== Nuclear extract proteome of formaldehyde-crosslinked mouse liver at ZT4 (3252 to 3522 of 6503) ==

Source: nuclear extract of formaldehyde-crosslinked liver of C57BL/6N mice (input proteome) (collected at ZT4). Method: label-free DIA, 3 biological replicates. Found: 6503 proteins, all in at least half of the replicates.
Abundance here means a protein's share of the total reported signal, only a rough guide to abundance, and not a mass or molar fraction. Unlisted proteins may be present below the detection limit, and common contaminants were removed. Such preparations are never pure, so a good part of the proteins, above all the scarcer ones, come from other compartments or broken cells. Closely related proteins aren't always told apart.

Slc25a46, Mitochondrial outer membrane protein SLC25A46: 20 ppm, annotated in: mitochondrion
Iba57, Iron-sulfur cluster assembly factor IBA57, mitochondrial: 20 ppm, annotated in: mitochondrion
Cspp1, Centrosome and spindle pole associated protein 1: 20 ppm, annotated in: cytoplasm and cytoskeleton
Ppp3r1, Calcineurin subunit B type 1: 20 ppm, annotated in: cytoplasm and cytosol
Casp3, Caspase-3: 20 ppm, annotated in: cytoplasm
Ppp4r3a, Serine/threonine-protein phosphatase 4 regulatory subunit 3A: 20 ppm, annotated in: cytoplasm and cytoskeleton
Adnp, Activity-dependent neuroprotector homeobox protein: 20 ppm, annotated in: nucleus and chromosome
Mlst8, Target of rapamycin complex subunit LST8: 20 ppm, annotated in: lysosome and cytoplasm
Bax, Apoptosis regulator BAX: 20 ppm, annotated in: mitochondrion and cytoplasm
Mtss1, Protein MTSS 1: 20 ppm, annotated in: cytoplasm and cytoskeleton
Gipc1, PDZ domain-containing protein GIPC1: 20 ppm, annotated in: cytoplasm and membrane
Agpat3, 1-acyl-sn-glycerol-3-phosphate acyltransferase gamma: 20 ppm, annotated in: endoplasmic reticulum and nucleus
Notch2, Neurogenic locus notch homolog protein 2: 20 ppm, annotated in: cell membrane and nucleus
Naxe, NAD(P)H-hydrate epimerase: 20 ppm, annotated in: mitochondrion and secreted
Xrcc1, DNA repair protein XRCC1: 20 ppm, annotated in: nucleus and chromosome
Grb14, Growth factor receptor-bound protein 14: 20 ppm, annotated in: cytoplasm and endosome membrane
Itprid2, Protein ITPRID2: 20 ppm, annotated in: cytoplasm
Lamp2, Lysosome-associated membrane glycoprotein 2: 20 ppm, annotated in: lysosome and endosome membrane
Pals1, Protein PALS1: 20 ppm, annotated in: Golgi and cell membrane
Tapt1, Transmembrane anterior posterior transformation protein 1: 20 ppm, annotated in: cytoplasm and cytoskeleton
Gfus, GDP-L-fucose synthase: 20 ppm
Tssc4, U5 small nuclear ribonucleoprotein TSSC4: 20 ppm, annotated in: nucleus and cytoplasm
Ubr3, E3 ubiquitin-protein ligase UBR3: 20 ppm, annotated in: membrane
Tars2, Threonine--tRNA ligase, mitochondrial: 20 ppm, annotated in: mitochondrion
Ermp1, Endoplasmic reticulum metallopeptidase 1: 20 ppm, annotated in: endoplasmic reticulum
Ghdc, GH3 domain-containing protein: 20 ppm, annotated in: endoplasmic reticulum and nucleus
Ppp2r2a, Serine/threonine-protein phosphatase 2A 55 kDa regulatory subunit B alpha isoform: 20 ppm
Smc2, Structural maintenance of chromosomes protein 2: 20 ppm, annotated in: nucleus and cytoplasm
Prkag1, 5'-AMP-activated protein kinase subunit gamma-1: 20 ppm
Gbp7, Guanylate-binding protein 7: 20 ppm, annotated in: cytoplasmic vesicle membrane
Fbxo6, F-box only protein 6: 20 ppm, annotated in: cytoplasm
Ppbp, Chemokine subfamily B Cys-X-Cys: 20 ppm
Phc2, Polyhomeotic-like protein 2: 20 ppm, annotated in: nucleus
Arhgap29, Rho GTPase-activating protein 29: 20 ppm
Chid1, Chitinase domain-containing protein 1: 20 ppm, annotated in: secreted and lysosome
Ptgs1, Prostaglandin G/H synthase 1: 20 ppm, annotated in: microsome membrane and endoplasmic reticulum
Pbld2, Phenazine biosynthesis-like domain-containing protein 2: 20 ppm
Tpm2, Tropomyosin beta chain: 20 ppm, annotated in: cytoplasm and cytoskeleton
Pex3, Peroxisomal biogenesis factor 3: 20 ppm, annotated in: peroxisome
S100a11, Protein S100-A11: 20 ppm, annotated in: cytoplasm and nucleus
Rcc2, Protein RCC2: 20 ppm, annotated in: nucleus and nucleolus
Uba6, Ubiquitin-like modifier-activating enzyme 6: 20 ppm
Gng12, Guanine nucleotide-binding protein G(I)/G(S)/G(O) subunit gamma-12: 20 ppm, annotated in: cell membrane
Tfg, TFG protein: 20 ppm
Taf6, Transcription initiation factor TFIID subunit 6: 20 ppm, annotated in: nucleus
Vps36, Vacuolar protein-sorting-associated protein 36: 19 ppm, annotated in: cytoplasm and endosome
Dbp, D site-binding protein: 19 ppm, annotated in: nucleus
Marchf5, E3 ubiquitin-protein ligase MARCHF5: 19 ppm, annotated in: mitochondrion and endoplasmic reticulum
Vps37a, Vacuolar protein sorting-associated protein 37A: 19 ppm, annotated in: late endosome membrane and nucleus
Mtfr1, Mitochondrial fission regulator 1: 19 ppm, annotated in: mitochondrion
Mtm1, Myotubularin: 19 ppm, annotated in: cytoplasm and cell membrane
Mrpl2, Large ribosomal subunit protein uL2m: 19 ppm, annotated in: mitochondrion
Fyco1, FYVE and coiled-coil domain-containing protein 1: 19 ppm, annotated in: cytoplasmic vesicle and autophagosome
Lgalsl, Galectin-related protein: 19 ppm
Ube2v1, Ubiquitin-conjugating enzyme E2 variant 1: 19 ppm, annotated in: nucleus
Dynlrb1, Dynein light chain roadblock-type 1: 19 ppm, annotated in: cytoplasm and cytoskeleton
Cpsf7, Cleavage and polyadenylation specificity factor subunit 7: 19 ppm, annotated in: nucleus and cytoplasm
Dpf3, Zinc finger protein DPF3: 19 ppm, annotated in: nucleus
Acot1, Acyl-coenzyme A thioesterase 1: 19 ppm, annotated in: cytoplasm and cytosol
Ppp2r5c, Serine/threonine-protein phosphatase 2A 56 kDa regulatory subunit gamma isoform: 19 ppm, annotated in: nucleus and chromosome
Slco1b2, Solute carrier organic anion transporter family member 1B2: 19 ppm, annotated in: cell membrane
Rchy1, RING finger and CHY zinc finger domain-containing protein 1: 19 ppm, annotated in: nucleus and cytoplasm
Aaas, Aladin: 19 ppm, annotated in: nucleus and nuclear pore complex
Fbxo7, F-box only protein 7: 19 ppm, annotated in: cytoplasm and nucleus
Klf13, Krueppel-like factor 13: 19 ppm, annotated in: nucleus
Gna11, Guanine nucleotide-binding protein subunit alpha-11: 19 ppm, annotated in: cell membrane and cytoplasm
Mthfsl, 5-formyltetrahydrofolate cyclo-ligase: 19 ppm
Cpsf3, Cleavage and polyadenylation specificity factor subunit 3: 19 ppm, annotated in: nucleus
Yeats4, YEATS domain-containing protein 4: 19 ppm, annotated in: nucleus
Magi1, Membrane-associated guanylate kinase, WW and PDZ domain-containing protein 1: 19 ppm, annotated in: cytoplasm and cell membrane
Mapkapk2, MAP kinase-activated protein kinase 2: 19 ppm, annotated in: cytoplasm and nucleus
Hmbs, Porphobilinogen deaminase: 19 ppm, annotated in: cytoplasm and cytosol
Trim56, E3 ubiquitin-protein ligase TRIM56: 19 ppm, annotated in: cytoplasm
Mfn1, Mitofusin-1: 19 ppm, annotated in: mitochondrion
Gtf2h1, General transcription factor IIH subunit 1: 19 ppm, annotated in: nucleus
Vps53, Vacuolar protein sorting-associated protein 53 homolog: 19 ppm, annotated in: Golgi and endosome membrane
Gbf1, Golgi-specific brefeldin A-resistance guanine nucleotide exchange factor 1: 19 ppm, annotated in: Golgi and endoplasmic reticulum
Homer2, Homer protein homolog 2: 19 ppm, annotated in: cytoplasm and cell membrane
Cnot9, CCR4-NOT transcription complex subunit 9: 19 ppm, annotated in: nucleus and cytoplasm
Pi4ka, Phosphatidylinositol 4-kinase alpha: 19 ppm, annotated in: cytoplasm and cell membrane
Sdhaf4, Succinate dehydrogenase assembly factor 4, mitochondrial: 19 ppm, annotated in: mitochondrion
Rasip1, Ras-interacting protein 1: 19 ppm, annotated in: cytoplasm and perinuclear region
Bzw2, eIF5-mimic protein 1: 19 ppm, annotated in: cytoplasm
Sh2d3c, SH2 domain-containing protein 3C: 19 ppm, annotated in: cytoplasm and cell membrane
Elovl2, Very long chain fatty acid elongase 2: 19 ppm, annotated in: endoplasmic reticulum
Exoc1, Exocyst complex component 1: 19 ppm, annotated in: midbody and midbody ring
Stxbp3, Syntaxin-binding protein 3: 19 ppm, annotated in: cytoplasm and cytosol
Ist1, IST1 homolog: 19 ppm, annotated in: cytoplasmic vesicle and cytoplasm
Ceacam2, Cell adhesion molecule CEACAM2: 19 ppm, annotated in: cell membrane
Gmfg, Glia maturation factor gamma: 19 ppm
Trmt10c, tRNA methyltransferase 10 homolog C: 19 ppm, annotated in: mitochondrion
Scaf4, SR-related and CTD-associated factor 4: 19 ppm, annotated in: nucleus
Prcp, Lysosomal Pro-X carboxypeptidase: 19 ppm, annotated in: lysosome
Vta1, Vacuolar protein sorting-associated protein VTA1 homolog: 19 ppm, annotated in: cytoplasm and endosome membrane
Gpkow, G-patch domain and KOW motifs-containing protein: 19 ppm, annotated in: nucleus
Utp14a, U3 small nucleolar RNA-associated protein 14 homolog A: 19 ppm, annotated in: nucleus and nucleolus
Znfx1, NFX1-type zinc finger-containing protein 1: 19 ppm, annotated in: mitochondrion and cytoplasm
Nhsl3, NHS-like protein 3: 19 ppm
Ezr, Ezrin: 19 ppm, annotated in: apical cell membrane and cell projection
Spryd4, SPRY domain-containing protein 4: 19 ppm
Tmem43, Transmembrane protein 43: 19 ppm, annotated in: endoplasmic reticulum and nucleus
Abraxas2, BRISC complex subunit Abraxas 2: 19 ppm, annotated in: cytoplasm and nucleus
Emc10, ER membrane protein complex subunit 10: 19 ppm, annotated in: secreted and endoplasmic reticulum
Nupl2, Isoform of Q8CIC2, Nucleoporin like 2: 19 ppm
Cnp, 2',3'-cyclic-nucleotide 3'-phosphodiesterase: 19 ppm, annotated in: membrane and melanosome
Bid, BH3-interacting domain death agonist: 19 ppm, annotated in: cytoplasm and mitochondrion
Taf4, Isoform of E9QAP7, TATA-box binding protein associated factor 4: 19 ppm
Arhgap1, Rho GTPase-activating protein 1: 19 ppm, annotated in: cytoplasm
Ugt1a6b, UDP-glucuronosyltransferase: 19 ppm
Tle5, TLE family member 5: 19 ppm, annotated in: nucleus
Exoc5, Exocyst complex component 5: 19 ppm, annotated in: cytoplasm and midbody
Ppm1g, Protein phosphatase 1G: 19 ppm, annotated in: nucleus and membrane
Med9, Mediator of RNA polymerase II transcription subunit 9: 19 ppm, annotated in: nucleus
Srr, Serine racemase: 19 ppm
Tcea3, Transcription elongation factor A protein 3: 19 ppm, annotated in: nucleus
Naglu, Alpha-N-acetylglucosaminidase: 19 ppm
Rnf20, E3 ubiquitin-protein ligase BRE1A: 19 ppm, annotated in: nucleus
Gsk3b, Glycogen synthase kinase-3 beta: 18 ppm, annotated in: cytoplasm and nucleus
Foxa1, Hepatocyte nuclear factor 3-alpha: 18 ppm, annotated in: nucleus
Gtf2f1, General transcription factor IIF subunit 1: 18 ppm, annotated in: nucleus
Csnk1d, Casein kinase I isoform delta: 18 ppm, annotated in: cytoplasm and nucleus
Eml1, Echinoderm microtubule-associated protein-like 1: 18 ppm, annotated in: cytoplasm and perinuclear region
Wdr45, WD repeat domain phosphoinositide-interacting protein 4: 18 ppm, annotated in: preautophagosomal structure and cytoplasm
Mrps24, Small ribosomal subunit protein uS3m: 18 ppm, annotated in: mitochondrion
Scaf8, SR-related and CTD-associated factor 8: 18 ppm, annotated in: nucleus
Retreg2, Reticulophagy regulator 2: 18 ppm, annotated in: endoplasmic reticulum
Nckap1l, Nck-associated protein 1-like: 18 ppm, annotated in: membrane and cytoplasm
Bnip3l, BCL2/adenovirus E1B 19 kDa protein-interacting protein 3-like: 18 ppm, annotated in: nucleus and endoplasmic reticulum
Gtf2h2, General transcription factor IIH subunit 2: 18 ppm, annotated in: nucleus
Cdc37, Hsp90 co-chaperone Cdc37: 18 ppm, annotated in: cytoplasm
Usp14, Ubiquitin carboxyl-terminal hydrolase 14: 18 ppm, annotated in: cytoplasm and cell membrane
Ykt6, Synaptobrevin homolog YKT6: 18 ppm, annotated in: cytoplasm and cytosol
Znf451, E3 SUMO-protein ligase ZNF451: 18 ppm, annotated in: nucleus and pml body
Gps1, COP9 signalosome complex subunit 1: 18 ppm, annotated in: cytoplasm and nucleus
Syap1, Synapse-associated protein 1: 18 ppm, annotated in: cytoplasm and perinuclear region
Timm21, Mitochondrial import inner membrane translocase subunit Tim21: 18 ppm, annotated in: mitochondrion
Rab3gap2, Rab3 GTPase-activating protein non-catalytic subunit: 18 ppm, annotated in: cytoplasm and endoplasmic reticulum
Tmcc1, Transmembrane and coiled-coil domains protein 1: 18 ppm, annotated in: endoplasmic reticulum
Cul2, Cullin-2: 18 ppm, annotated in: nucleus
Tap2, Antigen peptide transporter 2: 18 ppm, annotated in: endoplasmic reticulum
Cog7, Conserved oligomeric Golgi complex subunit 7: 18 ppm, annotated in: Golgi
Aplp2, Amyloid beta precursor like protein 2: 18 ppm, annotated in: cell membrane and nucleus
Bltp3b, Bridge-like lipid transfer protein family member 3B: 18 ppm, annotated in: cytoplasm and cytosol
Wdr55, WD repeat-containing protein 55: 18 ppm, annotated in: nucleus and nucleolus
Upf3b, UPF3 regulator of nonsense transcripts homolog B (yeast): 18 ppm
Bcar1, Breast cancer anti-estrogen resistance protein 1: 18 ppm, annotated in: cell junction and focal adhesion
Taok1, Serine/threonine-protein kinase TAO1: 18 ppm, annotated in: cytoplasm
Eef1akmt1, EEF1A lysine methyltransferase 1: 18 ppm, annotated in: cytoplasm
Abhd3, Phospholipase ABHD3: 18 ppm, annotated in: membrane
Khdc4, KH homology domain-containing protein 4: 18 ppm, annotated in: nucleus and cytoplasm
D3Ertd751e, UPF0462 protein C4orf33 homolog: 18 ppm
Noc2l, Nucleolar complex protein 2 homolog: 18 ppm, annotated in: nucleus and nucleoplasm
Slc25a16, Solute carrier family 25 member 16: 18 ppm, annotated in: mitochondrion
Prkaca, cAMP-dependent protein kinase catalytic subunit alpha: 18 ppm, annotated in: cytoplasm and cell membrane
Ifit3, Interferon-induced protein with tetratricopeptide repeats 3: 18 ppm, annotated in: cytoplasm and mitochondrion
Snx7, Sorting nexin-7: 18 ppm, annotated in: early endosome membrane
Nmnat1, Nicotinamide/nicotinic acid mononucleotide adenylyltransferase 1: 18 ppm, annotated in: nucleus and cytoplasm
Ugt2b37, Isoform of P17717, UDP-glucuronosyltransferase: 18 ppm
Slc35e1, Solute carrier family 35 member E1: 18 ppm, annotated in: membrane
Stk3, Serine/threonine-protein kinase 3: 18 ppm, annotated in: cytoplasm and nucleus
Fcgrt, IgG receptor FcRn large subunit p51: 18 ppm, annotated in: cell membrane and endosome membrane
Tmem97, Sigma intracellular receptor 2: 18 ppm, annotated in: rough endoplasmic reticulum membrane and nucleus
Rprd2, Regulation of nuclear pre-mRNA domain-containing protein 2: 18 ppm
Nelfb, Negative elongation factor B: 18 ppm, annotated in: nucleus
Naa16, N-alpha-acetyltransferase 16, NatA auxiliary subunit: 18 ppm
Camk1, Calcium/calmodulin-dependent protein kinase type 1: 18 ppm, annotated in: cytoplasm and nucleus
Pi4k2a, Phosphatidylinositol 4-kinase type 2-alpha: 18 ppm, annotated in: Golgi and membrane raft
Mrps5, Small ribosomal subunit protein uS5m: 18 ppm, annotated in: mitochondrion
Araf, Serine/threonine-protein kinase A-Raf: 18 ppm
Mrto4, mRNA turnover protein 4 homolog: 18 ppm, annotated in: nucleus and nucleolus
Fmr1, Fragile X messenger ribonucleoprotein 1: 18 ppm, annotated in: cytoplasm and cytoplasmic ribonucleoprotein granule
Magi3, Membrane-associated guanylate kinase, WW and PDZ domain-containing protein 3: 18 ppm, annotated in: cell membrane and cell junction
Stab1, Stabilin-1: 18 ppm, annotated in: membrane
Fbxo3, F-box only protein 3: 18 ppm, annotated in: nucleus
Pigt, GPI-anchor transamidase component PIGT: 18 ppm, annotated in: endoplasmic reticulum
Tagln, Transgelin: 18 ppm, annotated in: cytoplasm
Ndufaf5, Arginine-hydroxylase NDUFAF5, mitochondrial: 18 ppm, annotated in: mitochondrion
Stk16, Serine/threonine-protein kinase 16: 18 ppm, annotated in: cytoplasm and perinuclear region
Nbeal2, Neurobeachin-like protein 2: 18 ppm, annotated in: endoplasmic reticulum
Vps35l, VPS35 endosomal protein-sorting factor-like: 18 ppm, annotated in: membrane and endosome
Ppil1, Peptidyl-prolyl cis-trans isomerase-like 1: 18 ppm, annotated in: nucleus
Als2, Alsin: 18 ppm
Polb, DNA polymerase beta: 18 ppm, annotated in: nucleus and cytoplasm
Sfxn2, Sideroflexin-2: 18 ppm, annotated in: mitochondrion
Hykk, Hydroxylysine kinase: 18 ppm, annotated in: cytoplasm
Gid8, Glucose-induced degradation protein 8 homolog: 18 ppm, annotated in: cytoplasm and nucleus
Nifk, MKI67 FHA domain-interacting nucleolar phosphoprotein: 18 ppm, annotated in: nucleus and nucleolus
Abcb6, ATP-binding cassette sub-family B member 6: 18 ppm, annotated in: cell membrane and mitochondrion
Chchd6, MICOS complex subunit Mic25: 18 ppm, annotated in: mitochondrion
Ablim3, Actin-binding LIM protein 3: 18 ppm, annotated in: cytoplasm
Surf4, Surfeit locus protein 4: 18 ppm, annotated in: endoplasmic reticulum and Golgi
Ube2k, Ubiquitin-conjugating enzyme E2 K: 18 ppm, annotated in: cytoplasm
Alkbh3, Alpha-ketoglutarate-dependent dioxygenase alkB homolog 3: 18 ppm, annotated in: nucleus and cytoplasm
Stx7, Syntaxin-7: 18 ppm, annotated in: early endosome membrane
Llgl2, LLGL scribble cell polarity complex component 2: 18 ppm, annotated in: cytoplasm
Stk24, Serine/threonine-protein kinase 24: 18 ppm, annotated in: cytoplasm and nucleus
Scfd2, Sec1 family domain-containing protein 2: 18 ppm
Eif2b5, Translation initiation factor eIF2B subunit epsilon: 18 ppm, annotated in: cytoplasm and cytosol
Mepce, 7SK snRNA methylphosphate capping enzyme: 18 ppm, annotated in: nucleus
Paip1, Polyadenylate-binding protein-interacting protein 1: 18 ppm, annotated in: cytoplasm
Dsc2, Desmocollin-2: 18 ppm, annotated in: cell membrane and cell junction
Trappc13, Trafficking protein particle complex subunit 13: 18 ppm
Ube2g2, Ubiquitin-conjugating enzyme E2 G2: 18 ppm, annotated in: endoplasmic reticulum and lipid droplet
Gtf3c4, General transcription factor 3C polypeptide 4: 18 ppm, annotated in: nucleus
Rpap3, RNA polymerase II-associated protein 3: 18 ppm
Man2b1, Lysosomal alpha-mannosidase: 18 ppm, annotated in: lysosome
Vmp1, Vacuole membrane protein 1: 18 ppm, annotated in: endoplasmic reticulum and cell membrane
Sparc, SPARC: 18 ppm, annotated in: secreted and extracellular space
Rrp9, U3 small nucleolar RNA-interacting protein 2: 18 ppm, annotated in: nucleus and nucleolus
Il4i1, L-amino-acid oxidase: 18 ppm, annotated in: secreted and cytoplasmic vesicle
Farp2, FERM, ARHGEF and pleckstrin domain-containing protein 2: 18 ppm
Dtd2, D-aminoacyl-tRNA deacylase 2: 18 ppm, annotated in: cytoplasm
Rabep2, Rab GTPase-binding effector protein 2: 18 ppm, annotated in: cytoplasm and early endosome
Nktr, NK-tumor recognition protein: 18 ppm, annotated in: cell membrane
Pphln1, Periphilin-1: 18 ppm, annotated in: nucleus and cytoplasm
Ptgr2, Prostaglandin reductase 2: 18 ppm, annotated in: cytoplasm
Rars2, Probable arginine--tRNA ligase, mitochondrial: 18 ppm, annotated in: mitochondrion
Dhx36, ATP-dependent DNA/RNA helicase DHX36: 18 ppm, annotated in: nucleus and cytoplasm
Irf2bp1, Interferon regulatory factor 2-binding protein 1: 18 ppm, annotated in: nucleus
Ralgapb, Ral GTPase-activating protein subunit beta: 17 ppm
Pla2g12b, Group XIIB secretory phospholipase A2-like protein: 17 ppm, annotated in: secreted
Cadm1, Cell adhesion molecule 1: 17 ppm, annotated in: cell membrane and synaptic cell membrane
Slc12a7, Solute carrier family 12 member 7: 17 ppm, annotated in: cell membrane
Ubap2, Ubiquitin-associated protein 2: 17 ppm, annotated in: nucleus and chromosome
Myo7b, Unconventional myosin-VIIb: 17 ppm, annotated in: cytoplasm and cytoskeleton
Ccdc6, Coiled-coil domain-containing protein 6: 17 ppm, annotated in: cytoplasm and cytoskeleton
Itm2b, Integral membrane protein 2B: 17 ppm, annotated in: Golgi and cell membrane
Igbp1, Immunoglobulin-binding protein 1: 17 ppm, annotated in: cytoplasm
Arhgef10l, Rho guanine nucleotide exchange factor 10-like protein: 17 ppm, annotated in: cytoplasm
Pdp2, [Pyruvate dehydrogenase [acetyl-transferring]]-phosphatase 2, mitochondrial: 17 ppm, annotated in: mitochondrion
Pik3r1, Phosphatidylinositol 3-kinase regulatory subunit alpha: 17 ppm
Timm29, Mitochondrial import inner membrane translocase subunit Tim29: 17 ppm, annotated in: mitochondrion
Notch1, Neurogenic locus notch homolog protein 1: 17 ppm, annotated in: cell membrane and late endosome membrane
Sap130, Histone deacetylase complex subunit SAP130: 17 ppm, annotated in: nucleus
Epyc, Epiphycan: 17 ppm, annotated in: secreted and extracellular space
Ppp5c, Serine/threonine-protein phosphatase 5: 17 ppm, annotated in: nucleus and cytoplasm
Pdrg1, p53 and DNA damage-regulated protein 1: 17 ppm, annotated in: cytoplasm
Aars2, Alanine--tRNA ligase, mitochondrial: 17 ppm, annotated in: mitochondrion
Itfg1, T-cell immunomodulatory protein: 17 ppm, annotated in: secreted and membrane
Cdkn1b, Cyclin-dependent kinase inhibitor 1B: 17 ppm, annotated in: nucleus and cytoplasm
Stk4, Serine/threonine-protein kinase 4: 17 ppm, annotated in: cytoplasm and nucleus
Tmlhe, Trimethyllysine dioxygenase, mitochondrial: 17 ppm, annotated in: mitochondrion
Tex10, Testis-expressed protein 10: 17 ppm, annotated in: nucleus and nucleolus
Hmg20b, SWI/SNF-related matrix-associated actin-dependent regulator of chromatin subfamily E member 1-related: 17 ppm, annotated in: nucleus and chromosome
Snx27, Sorting nexin-27: 17 ppm, annotated in: early endosome membrane and cytoplasm
Etnk2, Ethanolamine kinase 2: 17 ppm
Dhx16, RNA helicase: 17 ppm
Slc4a1ap, Isoform of E9PX68, Solute carrier family 4 (anion exchanger), member 1, adaptor protein: 17 ppm
Copz2, Coatomer subunit zeta-2: 17 ppm, annotated in: cytoplasm and cytosol
Afg3l1, Mitochondrial inner membrane m-AAA protease component AFG3L1: 17 ppm, annotated in: mitochondrion
Smarcb1, SWI/SNF-related matrix-associated actin-dependent regulator of chromatin subfamily B member 1: 17 ppm, annotated in: nucleus
Serpinb6, Serpin B6: 17 ppm, annotated in: cytoplasm
Stat5b, Signal transducer and activator of transcription 5B: 17 ppm, annotated in: cytoplasm and nucleus
Stat6, Signal transducer and transcription activator 6: 17 ppm, annotated in: cytoplasm and nucleus
Thoc5, THO complex subunit 5 homolog: 17 ppm, annotated in: nucleus and cytoplasm
Proser2, Proline and serine-rich protein 2: 17 ppm
Exoc3, Exocyst complex component 3: 17 ppm, annotated in: cytoplasm and perinuclear region
Podxl, Podocalyxin: 17 ppm, annotated in: apical cell membrane and cell projection
Prpf38a, Pre-mRNA-splicing factor 38A: 17 ppm, annotated in: nucleus
Polr2e, DNA-directed RNA polymerases I, II, and III subunit RPABC1: 17 ppm, annotated in: nucleus and nucleolus
Sall1, Sal-like protein 1: 17 ppm, annotated in: nucleus
Fez2, Fasciculation and elongation protein zeta-2: 17 ppm
Sbf1, Myotubularin-related protein 5: 17 ppm, annotated in: cytoplasm and perinuclear region
Ctsh, Pro-cathepsin H: 17 ppm, annotated in: lysosome
Rpl7l1, Large ribosomal subunit protein uL30-like 1: 17 ppm
Cdc42ep4, Cdc42 effector protein 4: 17 ppm, annotated in: endomembrane system and cytoplasm
Aox1, Aldehyde oxidase 1: 17 ppm, annotated in: cytoplasm
Epx, Eosinophil peroxidase: 17 ppm, annotated in: cytoplasmic granule
Champ1, Chromosome alignment-maintaining phosphoprotein 1: 17 ppm, annotated in: nucleus and chromosome
Nudt8, Mitochondrial coenzyme A diphosphatase NUDT8: 17 ppm, annotated in: mitochondrion
Mcm6, DNA replication licensing factor MCM6: 17 ppm, annotated in: nucleus and chromosome